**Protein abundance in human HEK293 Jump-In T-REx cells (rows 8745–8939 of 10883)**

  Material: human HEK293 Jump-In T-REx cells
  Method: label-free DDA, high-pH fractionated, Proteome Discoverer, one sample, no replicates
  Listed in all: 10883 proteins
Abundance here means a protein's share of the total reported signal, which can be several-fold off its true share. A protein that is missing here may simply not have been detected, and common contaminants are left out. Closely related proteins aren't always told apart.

rank,symbol,name,amount (ppm)
8745,MANEAL,"Glycoprotein endo-alpha-1,2-mannosidase-like protein",1.5
8746,ASB7,Ankyrin repeat and SOCS box protein 7,1.5
8747,MAP3K12,Mitogen-activated protein kinase kinase kinase 12,1.5
8748,TERF1,Telomeric repeat-binding factor 1,1.5
8749,ZNF329,Zinc finger protein 329,1.5
8750,ATP10D,Phospholipid-transporting ATPase VD,1.5
8751,CLK4,Dual specificity protein kinase CLK4,1.4
8752,ANKS4B,Ankyrin repeat and SAM domain-containing protein 4B,1.4
8753,FITM2,Acyl-coenzyme A diphosphatase FITM2,1.4
8754,LRRC28,Leucine-rich repeat-containing protein 28,1.4
8755,PCDH7,Protocadherin-7,1.4
8756,ZNF808,Zinc finger protein 808,1.4
8757,WNT5A,Protein Wnt-5a,1.4
8758,NTN1,Netrin-1,1.4
8759,BHLHE40,Class E basic helix-loop-helix protein 40,1.4
8760,CRAMP1,Protein cramped-like,1.4
8761,RBMS1,"RNA-binding motif, single-stranded-interacting protein 1",1.4
8762,GFOD2,Glucose-fructose oxidoreductase domain-containing protein 2,1.4
8763,DGCR6L,Protein DGCR6L,1.4
8764,MX2,Interferon-induced GTP-binding protein Mx2,1.4
8765,YAF2,YY1-associated factor 2,1.4
8766,C9orf85,Uncharacterized protein C9orf85,1.4
8767,FBXL17,F-box/LRR-repeat protein 17,1.4
8768,STN1,CST complex subunit STN1,1.4
8769,HERPUD1,Homocysteine-responsive endoplasmic reticulum-resident ubiquitin-like domain member 1 protein,1.4
8770,SLC35A1,CMP-sialic acid transporter,1.4
8771,ZNF623,Zinc finger protein 623,1.4
8772,PPP1R14A,Protein phosphatase 1 regulatory subunit 14A,1.4
8773,EIF1,Eukaryotic translation initiation factor 1,1.4
8774,APH1A,Gamma-secretase subunit APH-1A,1.4
8775,ZNF649,Zinc finger protein 649,1.4
8776,SPON1,Spondin-1,1.4
8777,FAM13A,Protein FAM13A,1.4
8778,FAN1,Fanconi-associated nuclease 1,1.4
8779,LTBP4,Latent-transforming growth factor beta-binding protein 4,1.4
8780,ATN1,Atrophin-1,1.4
8781,FGGY,FGGY carbohydrate kinase domain-containing protein,1.4
8782,ST3GAL6,"Type 2 lactosamine alpha-2,3-sialyltransferase",1.4
8783,ZC4H2,Zinc finger C4H2 domain-containing protein,1.4
8784,EPM2A,Laforin,1.4
8785,NABP2,SOSS complex subunit B1,1.4
8786,PTPDC1,Protein tyrosine phosphatase domain-containing protein 1,1.4
8787,GXYLT2,Glucoside xylosyltransferase 2,1.4
8788,TTLL5,Tubulin polyglutamylase TTLL5,1.4
8789,GPR108,Protein GPR108,1.4
8790,SIAH2,E3 ubiquitin-protein ligase SIAH2,1.4
8791,KLHL14,Kelch-like protein 14,1.4
8792,NAT9,Alpha/beta-tubulin-N-acetyltransferase 9,1.4
8793,ING2,Inhibitor of growth protein 2,1.4
8794,TRERF1,Transcriptional-regulating factor 1,1.4
8795,BHLHA15,Class A basic helix-loop-helix protein 15,1.4
8796,TBC1D9,TBC1 domain family member 9,1.4
8797,KCTD21,BTB/POZ domain-containing protein KCTD21,1.4
8798,IRF6,Interferon regulatory factor 6,1.4
8799,ZNF776,Zinc finger protein 776,1.4
8800,LGR5,Leucine-rich repeat-containing G-protein coupled receptor 5,1.4
8801,BGN,Biglycan,1.4
8802,LZTS1,Leucine zipper putative tumor suppressor 1,1.4
8803,CCDC32,Coiled-coil domain-containing protein 32,1.4
8804,CT83,Kita-kyushu lung cancer antigen 1,1.4
8805,ZNF430,Zinc finger protein 430,1.4
8806,TMEM219,Insulin-like growth factor-binding protein 3 receptor,1.4
8807,ITIH5,Inter-alpha-trypsin inhibitor heavy chain H5,1.4
8808,ST6GALNAC1,"Alpha-N-acetylgalactosaminide alpha-2,6-sialyltransferase 1",1.4
8809,INTS15,Integrator complex subunit 15,1.4
8810,ACCS,1-aminocyclopropane-1-carboxylate synthase-like protein 1,1.4
8811,ZNF653,Zinc finger protein 653,1.4
8812,SFI1,Protein SFI1 homolog,1.4
8813,ABHD17C,Alpha/beta hydrolase domain-containing protein 17C,1.4
8814,PAH,Phenylalanine-4-hydroxylase,1.4
8815,DLG2,Disks large homolog 2,1.4
8816,ZNF14,Zinc finger protein 14,1.4
8817,RAB3D,Ras-related protein Rab-3D,1.4
8818,SMPD1,Sphingomyelin phosphodiesterase,1.3
8819,COPRS,Coordinator of PRMT5 and differentiation stimulator,1.3
8820,CT45A10,Cancer/testis antigen family 45 member A10,1.3
8821,CEP85L,Centrosomal protein of 85 kDa-like,1.3
8822,GON7,EKC/KEOPS complex subunit GON7,1.3
8823,E2F1,Transcription factor E2F1,1.3
8824,TPM2,Tropomyosin beta chain,1.3
8825,ZNF557,Zinc finger protein 557,1.3
8826,ZNF624,Zinc finger protein 624,1.3
8827,ALPP,"Alkaline phosphatase, placental type",1.3
8828,KLF4,Krueppel-like factor 4,1.3
8829,SOX12,Transcription factor SOX-12,1.3
8830,TM7SF2,Delta(14)-sterol reductase TM7SF2,1.3
8831,TSPAN10,Tetraspanin-10,1.3
8832,AMPD3,AMP deaminase 3,1.3
8833,ZDHHC7,Palmitoyltransferase ZDHHC7,1.3
8834,PCBP4,Poly(rC)-binding protein 4,1.3
8835,ZFP90,Zinc finger protein 90 homolog,1.3
8836,ALPK1,Alpha-protein kinase 1,1.3
8837,CSGALNACT2,Chondroitin sulfate N-acetylgalactosaminyltransferase 2,1.3
8838,ZBTB4,Zinc finger and BTB domain-containing protein 4,1.3
8839,PRSS23,Serine protease 23,1.3
8840,MGAM,Maltase-glucoamylase,1.3
8841,FAM3D,Protein FAM3D,1.3
8842,ERC2,ERC protein 2,1.3
8843,STX1A,Syntaxin-1A,1.3
8844,CACNB3,Voltage-dependent L-type calcium channel subunit beta-3,1.3
8845,PXDC1,PX domain-containing protein 1,1.3
8846,ZFPM2,Zinc finger protein ZFPM2,1.3
8847,SPATA2L,Spermatogenesis-associated protein 2-like protein,1.3
8848,LTBP3,Latent-transforming growth factor beta-binding protein 3,1.3
8849,MYO15B,Unconventional myosin-XVB,1.3
8850,TPPP,Tubulin polymerization-promoting protein,1.3
8851,KLHL18,Kelch-like protein 18,1.3
8852,FRS2,Fibroblast growth factor receptor substrate 2,1.3
8853,ID1,DNA-binding protein inhibitor ID-1,1.3
8854,ZNF174,Zinc finger protein 174,1.3
8855,RCBTB1,RCC1 and BTB domain-containing protein 1,1.3
8856,IMMP1L,Mitochondrial inner membrane protease subunit 1,1.3
8857,BATF3,Basic leucine zipper transcriptional factor ATF-like 3,1.3
8858,BCL6,B-cell lymphoma 6 protein,1.3
8859,ZNF852,Zinc finger protein 852,1.3
8860,MYRF,Myelin regulatory factor,1.3
8861,SRGAP3,SLIT-ROBO Rho GTPase-activating protein 3,1.3
8862,PLEKHN1,Pleckstrin homology domain-containing family N member 1,1.3
8863,DUSP22,Dual specificity protein phosphatase 22,1.3
8864,PRKAG2,5'-AMP-activated protein kinase subunit gamma-2,1.3
8865,OAS1,2'-5'-oligoadenylate synthase 1,1.3
8866,FMO3,Flavin-containing monooxygenase 3,1.3
8867,ELOVL7,Very long chain fatty acid elongase 7,1.3
8868,PROM2,Prominin-2,1.3
8869,ZBTB12,Zinc finger and BTB domain-containing protein 12,1.3
8870,ZCCHC24,Zinc finger CCHC domain-containing protein 24,1.3
8871,ROMO1,Reactive oxygen species modulator 1,1.3
8872,SH3BP5,SH3 domain-binding protein 5,1.3
8873,TBX1,T-box transcription factor TBX1,1.3
8874,PDE7A,"High affinity 3',5'-cyclic-AMP phosphodiesterase 7A",1.3
8875,PLXNB1,Plexin-B1,1.3
8876,ADH6,Alcohol dehydrogenase 6,1.3
8877,ZNF432,Zinc finger protein 432,1.3
8878,CCDC167,Coiled-coil domain-containing protein 167,1.3
8879,IFIH1,Interferon-induced helicase C domain-containing protein 1,1.3
8880,DNAJC25,DnaJ homolog subfamily C member 25,1.3
8881,CENPM,Centromere protein M,1.3
8882,MANSC1,MANSC domain-containing protein 1,1.3
8883,SLC27A6,Long-chain fatty acid transport protein 6,1.3
8884,BRWD3,Bromodomain and WD repeat-containing protein 3,1.3
8885,CNN1,Calponin-1,1.3
8886,CARD8,Caspase recruitment domain-containing protein 8,1.3
8887,USH1C,Harmonin,1.3
8888,ENKD1,Enkurin domain-containing protein 1,1.3
8889,MAFF,Transcription factor MafF,1.3
8890,ZNF761,Zinc finger protein 761,1.2
8891,ZNF337,Zinc finger protein 337,1.2
8892,GTDC1,tRNA-queuosine alpha-mannosyltransferase,1.2
8893,CLCN2,Chloride channel protein 2,1.2
8894,REST,RE1-silencing transcription factor,1.2
8895,MPPE1,Metallophosphoesterase 1,1.2
8896,TAFAZZIN,Tafazzin,1.2
8897,USP43,Ubiquitin carboxyl-terminal hydrolase 43,1.2
8898,ZBTB8A,Zinc finger and BTB domain-containing protein 8A,1.2
8899,SRF,Serum response factor,1.2
8900,PDGFRA,Platelet-derived growth factor receptor alpha,1.2
8901,G2E3,G2/M phase-specific E3 ubiquitin-protein ligase,1.2
8902,PREX1,"Phosphatidylinositol 3,4,5-trisphosphate-dependent Rac exchanger 1 protein",1.2
8903,DCAF4,DDB1- and CUL4-associated factor 4,1.2
8904,SDC4,Syndecan-4,1.2
8905,LIPE,Hormone-sensitive lipase,1.2
8906,NNMT,Nicotinamide N-methyltransferase,1.2
8907,VAMP5,Vesicle-associated membrane protein 5,1.2
8908,COX19,Cytochrome c oxidase assembly protein COX19,1.2
8909,TOMM6,Mitochondrial import receptor subunit TOM6 homolog,1.2
8910,SOX2,Transcription factor SOX-2,1.2
8911,DENND2C,DENN domain-containing protein 2C,1.2
8912,DLX6,Homeobox protein DLX-6,1.2
8913,ID3,DNA-binding protein inhibitor ID-3,1.2
8914,ZKSCAN3,Zinc finger protein with KRAB and SCAN domains 3,1.2
8915,ADGRL1,Adhesion G protein-coupled receptor L1,1.2
8916,GPAT2,"Glycerol-3-phosphate acyltransferase 2, mitochondrial",1.2
8917,ZNF264,Zinc finger protein 264,1.2
8918,MAMLD1,Mastermind-like domain-containing protein 1,1.2
8919,ZNF408,Zinc finger protein 408,1.2
8920,HSD11B2,11-beta-hydroxysteroid dehydrogenase type 2,1.2
8921,TAPBPL,Tapasin-related protein,1.2
8922,PANX1,Pannexin-1,1.2
8923,ZNF562,Zinc finger protein 562,1.2
8924,ZDHHC14,Palmitoyltransferase ZDHHC14,1.2
8925,CEP162,Centrosomal protein of 162 kDa,1.2
8926,POC1B,POC1 centriolar protein homolog B,1.2
8927,JOSD1,Josephin-1,1.2
8928,ZNF764,Zinc finger protein 764,1.2
8929,H1-3,Histone H1.3,1.2
8930,LAPTM4A,Lysosomal-associated transmembrane protein 4A,1.2
8931,TSC22D3,TSC22 domain family protein 3,1.2
8932,MMP15,Matrix metalloproteinase-15,1.2
8933,ARHGAP6,Rho GTPase-activating protein 6,1.2
8934,GAB2,GRB2-associated-binding protein 2,1.2
8935,TSHZ1,Teashirt homolog 1,1.2
8936,SOCS6,Suppressor of cytokine signaling 6,1.2
8937,ERVMER34-1,Endogenous retroviral envelope protein HEMO,1.2
8938,LIPT2,"Octanoyl-[acyl-carrier-protein]:protein N-octanoyltransferase LIPT2, mitochondrial",1.2
8939,ERG28,Ergosterol biosynthetic protein 28 homolog,1.2